**rpmG, Large ribosomal subunit protein bL33, Helicobacter pylori [P66218]**

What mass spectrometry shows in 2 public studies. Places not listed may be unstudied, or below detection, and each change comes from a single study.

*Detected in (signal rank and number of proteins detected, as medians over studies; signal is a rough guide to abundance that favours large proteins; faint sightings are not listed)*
- cultured cells: #440 of 1000 (1 study)

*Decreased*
- trypsin shaving vs no trypsin, 10 min, unfixed cells [shaving supernatant of live Helicobacter pylori strain J99 cells]: 26-fold (n=4)
- trypsin shaving vs no trypsin, 20 min, PFA-fixed cells [shaving supernatant of live Helicobacter pylori strain J99 cells]: 3.5-fold (n=4)